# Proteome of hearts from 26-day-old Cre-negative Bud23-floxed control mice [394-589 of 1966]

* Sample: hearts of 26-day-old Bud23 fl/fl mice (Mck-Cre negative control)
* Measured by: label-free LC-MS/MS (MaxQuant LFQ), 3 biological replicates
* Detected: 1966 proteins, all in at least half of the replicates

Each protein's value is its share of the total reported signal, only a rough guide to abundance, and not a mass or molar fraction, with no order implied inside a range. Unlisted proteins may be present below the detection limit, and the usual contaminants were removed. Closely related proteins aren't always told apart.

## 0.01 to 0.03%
Acly (ATP-citrate synthase); Acsf2 (Medium-chain acyl-CoA ligase ACSF2, mitochondrial); Adh5 (Alcohol dehydrogenase class-3); Adss1 (Adenylosuccinate synthetase isozyme 1); Afg3l2 (Mitochondrial inner membrane m-AAA protease component AFG3L2); Ak2 (Adenylate kinase 2, mitochondrial); Ak3 (GTP:AMP phosphotransferase AK3, mitochondrial); Ank2 (Ankyrin-2); Apoa4 (Apolipoprotein A-IV); Arhgdia (Rho GDP-dissociation inhibitor 1); Atp1a2 (Sodium/potassium-transporting ATPase subunit alpha-2); Bag3 (BAG family molecular chaperone regulator 3); Bsg (Basigin); C1qbp (Complement component 1 Q subcomponent-binding protein, mitochondrial); Camk2d (Calcium/calmodulin-dependent protein kinase type II subunit delta); Cct4 (T-complex protein 1 subunit delta); Cct5 (T-complex protein 1 subunit epsilon); Cct6a (T-complex protein 1 subunit zeta); Cct7 (T-complex protein 1 subunit eta); Cct8 (T-complex protein 1 subunit theta); Clybl (Citramalyl-CoA lyase, mitochondrial); Col15a1 (Collagen alpha-1(XV) chain); Coq6 (Ubiquinone biosynthesis monooxygenase COQ6, mitochondrial); Cox7a2l (Cytochrome c oxidase subunit 7A2-like, mitochondrial).
Ctsd (Cathepsin D); Cyb5r3 (NADH-cytochrome b5 reductase 3); Dars1 (Aspartate--tRNA ligase, cytoplasmic); Dbi (Acyl-CoA-binding protein); Dcn (Decorin); Ddx39b (Spliceosome RNA helicase Ddx39b); Dhrs4 (Dehydrogenase/reductase SDR family member 4); Dnm1l (Dynamin-1-like protein); Dpysl3 (Dihydropyrimidinase-related protein 3); Eef1b (Elongation factor 1-beta); Eef1d (Elongation factor 1-delta); Eif5a (Eukaryotic translation initiation factor 5A-1); Eprs1 (Bifunctional glutamate/proline--tRNA ligase); Esd (S-formylglutathione hydrolase); Fahd1 (Oxaloacetate tautomerase FAHD1, mitochondrial); Fam162a (Protein FAM162A); Fermt2 (Fermitin family homolog 2); Fis1 (Mitochondrial fission 1 protein); Fkbp3 (Peptidyl-prolyl cis-trans isomerase FKBP3); Gnai2 (Guanine nucleotide-binding protein G(i) subunit alpha-2); Grhpr (Glyoxylate reductase/hydroxypyruvate reductase); Gsn (Gelsolin); H1-0 (Histone H1.0); Hint2 (Adenosine 5'-monophosphoramidase HINT2).
Hsp90aa1 (Heat shock protein HSP 90-alpha); Idh1 (Isocitrate dehydrogenase [NADP] cytoplasmic); Ipo5 (Importin-5); Kgd4 (Alpha-ketoglutarate dehydrogenase component 4); Kng1 (Kininogen-1); Lama4 (Laminin subunit alpha-4); Lum (Lumican); Mccc2 (Methylcrotonoyl-CoA carboxylase beta chain, mitochondrial); Mgst3 (Glutathione S-transferase 3, mitochondrial); Micos13 (MICOS complex subunit MIC13); Mt-Cyb (Cytochrome b); Mtnd5 (NADH-ubiquinone oxidoreductase chain 5); Myl6 (Myosin light polypeptide 6); Myl9 (Myosin regulatory light polypeptide 9); Myo1c (Unconventional myosin-Ic); Ndufa11 (NADH dehydrogenase [ubiquinone] 1 alpha subcomplex subunit 11); Ndufb1 (NADH dehydrogenase [ubiquinone] 1 beta subcomplex subunit 1); Npepps (Puromycin-sensitive aminopeptidase); Pcca (Propionyl-CoA carboxylase alpha chain, mitochondrial); Pdk2 ([Pyruvate dehydrogenase (acetyl-transferring)] kinase isozyme 2, mitochondrial); Pgam1 (Phosphoglycerate mutase 1); Ppib (Peptidyl-prolyl cis-trans isomerase B); Ppp2ca (Serine/threonine-protein phosphatase 2A catalytic subunit alpha isoform); Prep (Prolyl endopeptidase).
Prkaca (cAMP-dependent protein kinase catalytic subunit alpha); Prkar1a (cAMP-dependent protein kinase type I-alpha regulatory subunit); Rab11b/Rab11a (Ras-related protein Rab-11B); Rab7a (Ras-related protein Rab-7a); Ran (GTP-binding nuclear protein Ran); Rap1b (Ras-related protein Rap-1b); Rhoa (Transforming protein RhoA); Rmdn1 (Regulator of microtubule dynamics protein 1); Rpl10/Rpl10l (Large ribosomal subunit protein uL16); Rpl13 (Large ribosomal subunit protein eL13); Rpl14 (Large ribosomal subunit protein eL14); Rpl18 (Large ribosomal subunit protein eL18); Rpl23 (Large ribosomal subunit protein uL14); Rpl5 (Large ribosomal subunit protein uL18); Rpl6 (Large ribosomal subunit protein eL6); Rpl7 (Large ribosomal subunit protein uL30); Rpl7a (Large ribosomal subunit protein eL8); Rpl8 (Large ribosomal subunit protein uL2); Rpl9 (Large ribosomal subunit protein uL6); Rplp1 (Large ribosomal subunit protein P1); Rplp2 (Large ribosomal subunit protein P2); Rps13 (Small ribosomal subunit protein uS15); Rps2 (Small ribosomal subunit protein uS5); Rps3a (Small ribosomal subunit protein eS1).
Rps9 (Small ribosomal subunit protein uS4); Sdhd (Succinate dehydrogenase [ubiquinone] cytochrome b small subunit, mitochondrial); Serpinc1 (Antithrombin-III); Slc4a1 (Band 3 anion transport protein); Slmap (Sarcolemmal membrane-associated protein); Snta1 (Alpha-1-syntrophin); Sorbs1 (Sorbin and SH3 domain-containing protein 1); Stip1 (Stress-induced-phosphoprotein 1); Suclg2 (Succinate--CoA ligase [GDP-forming] subunit beta, mitochondrial); Synpo2l (Synaptopodin 2-like protein); Tagln (Transgelin); Tcp1 (T-complex protein 1 subunit alpha); Timm44 (Mitochondrial import inner membrane translocase subunit TIM44); Txlnb (Beta-taxilin); Txn (Thioredoxin); Ube2n (Ubiquitin-conjugating enzyme E2 N); Ucp1 (Mitochondrial brown fat uncoupling protein 1); Unc45b (Protein unc-45 homolog B).

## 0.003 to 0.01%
Acaa1a/Acaa1b (3-ketoacyl-CoA thiolase A, peroxisomal); Acad10 (Acyl-CoA dehydrogenase family member 10); Acad8 (Isobutyryl-CoA dehydrogenase, mitochondrial); Acadsb (Short/branched chain specific acyl-CoA dehydrogenase, mitochondrial); Actr3 (Actin-related protein 3); Aldh4a1 (Delta-1-pyrroline-5-carboxylate dehydrogenase, mitochondrial); Aldh5a1 (Succinate-semialdehyde dehydrogenase, mitochondrial); Anp32a (Acidic leucine-rich nuclear phosphoprotein 32 family member A); Anxa11 (Annexin A11); Art3 (Ecto-ADP-ribosyltransferase 3); Auh (Methylglutaconyl-CoA hydratase, mitochondrial); Bgn (Biglycan); Cand2 (Cullin-associated NEDD8-dissociated protein 2); Canx (Calnexin); Cbr4 (3-oxoacyl-[acyl-carrier-protein] reductase); Cd81 (CD81 antigen); Ces1d (Carboxylesterase 1D); Ckap4 (Cytoskeleton-associated protein 4); Cmya5 (Cardiomyopathy-associated protein 5); Coq5 (2-methoxy-6-polyprenyl-1,4-benzoquinol methylase, mitochondrial); Cox6a1 (Cytochrome c oxidase subunit 6A1, mitochondrial); Dbt (Lipoamide acyltransferase component of branched-chain alpha-keto acid dehydrogenase complex, mitochondrial); Ddx3x/D1Pas1 (ATP-dependent RNA helicase DDX3X); Dnpep (Aspartyl aminopeptidase); Dynll2 (Dynein light chain 2, cytoplasmic); Eif3a (Eukaryotic translation initiation factor 3 subunit A); Fabp5 (Fatty acid-binding protein 5); Fhl1 (Four and a half LIM domains protein 1); Gpd2 (Glycerol-3-phosphate dehydrogenase, mitochondrial).
Grpel1 (GrpE protein homolog 1, mitochondrial); Gstk1 (Glutathione S-transferase kappa 1); Gsto1 (Glutathione S-transferase omega-1); H1-2 (Histone H1.2); Hnrnpd (Heterogeneous nuclear ribonucleoprotein D0); Hnrnpl (Heterogeneous nuclear ribonucleoprotein L); Hnrnpm (Heterogeneous nuclear ribonucleoprotein M); Hsd17b8 ((3R)-3-hydroxyacyl-CoA dehydrogenase); Hspb7 (Heat shock protein beta-7); Ilk (Scaffold protein ILK); Itgb1 (Integrin beta-1); Jph2 (Junctophilin-2); Kpnb1 (Importin subunit beta-1); Mmut (Methylmalonyl-CoA mutase, mitochondrial); Mpc1 (Mitochondrial pyruvate carrier 1); Mylk3 (Myosin light chain kinase 3); Nampt (Nicotinamide phosphoribosyltransferase); Ncl (Nucleolin); Pcbp1 (Poly(rC)-binding protein 1); Pcmt1 (Protein-L-isoaspartate(D-aspartate) O-methyltransferase); Pgls (6-phosphogluconolactonase); Pgm5 (Phosphoglucomutase-like protein 5); Pln (Phospholamban); Postn (Periostin); Prdx4 (Peroxiredoxin-4); Psmd2 (26S proteasome non-ATPase regulatory subunit 2); Psme1 (Proteasome activator complex subunit 1); Rab2a/Rab2b (Ras-related protein Rab-2A); Reep5 (Receptor expression-enhancing protein 5).
Rpl12 (Large ribosomal subunit protein uL11); Rpl22 (Large ribosomal subunit protein eL22); Rpl27a (Large ribosomal subunit protein uL15); Rpl3 (Large ribosomal subunit protein uL3); Rpl30 (Large ribosomal subunit protein eL30); Rps10 (Small ribosomal subunit protein eS10); Rps11 (Small ribosomal subunit protein uS17); Rps16 (Small ribosomal subunit protein uS9); Rps18 (Small ribosomal subunit protein uS13); Rps19 (Small ribosomal subunit protein eS19); Rps5 (Small ribosomal subunit protein uS7); Rps6 (Small ribosomal subunit protein eS6); Serbp1 (SERPINE1 mRNA-binding protein 1); Slirp (SRA stem-loop-interacting RNA-binding protein, mitochondrial); Spr (Sepiapterin reductase); Sptb (Spectrin beta chain, erythrocytic); Taco1 (Translational activator of cytochrome c oxidase 1); Tfrc (Transferrin receptor protein 1); Tpm4 (Tropomyosin alpha-4 chain); Tubb6 (Tubulin beta-6 chain); Txnrd2 (Thioredoxin reductase 2, mitochondrial); Vps35 (Vacuolar protein sorting-associated protein 35); Xirp1 (Xin actin-binding repeat-containing protein 1); Ywhah (14-3-3 protein eta).